O02717 (Non-muscle myosin heavy chain) in Bos taurus

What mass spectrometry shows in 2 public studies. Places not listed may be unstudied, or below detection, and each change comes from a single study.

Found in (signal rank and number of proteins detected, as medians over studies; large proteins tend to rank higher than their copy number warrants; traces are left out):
• MDBK cells  rank 710 of 3100 (1 study)
• MDBK cells (Bos taurus with Caprine alphaherpesvirus 1)  rank 740 of 3100 (1 study)
• cumulus cells  rank 790 of 2100 (1 study)